rpl11, Large ribosomal subunit protein uL11 in Haloferax volcanii

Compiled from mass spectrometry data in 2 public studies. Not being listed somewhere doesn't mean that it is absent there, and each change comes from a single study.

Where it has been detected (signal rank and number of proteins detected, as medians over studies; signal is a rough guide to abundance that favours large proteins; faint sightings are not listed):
  cultured cells | no. 46 of 2000 (1 study)

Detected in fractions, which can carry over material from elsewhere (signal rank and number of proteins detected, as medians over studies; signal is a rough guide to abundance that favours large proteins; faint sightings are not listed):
  cultured cells, membranes | no. 70 of 2200 (1 study)
  cultured cells, soluble fraction | no. 80 of 2200 (1 study)